# Os05g0182100 – Os05g0182100 protein in Oryza sativa

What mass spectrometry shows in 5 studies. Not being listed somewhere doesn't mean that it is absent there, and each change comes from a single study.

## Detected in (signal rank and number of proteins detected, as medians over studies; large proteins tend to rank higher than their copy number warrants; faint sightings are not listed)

- seed  #1100 of 6000 (1 study)
- leaf  #1800 of 7500 (3 studies, 1300 to 4300)
- seedling  #2200 of 4200 (1 study)
- shoot  #2800 of 4300 (1 study)
- shoot (Oryza sativa with Rhizoctonia solani)  #2800 of 4300 (1 study)

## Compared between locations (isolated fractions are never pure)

- seed vs leaf [Oryza sativa]: 7.3× higher (n=3)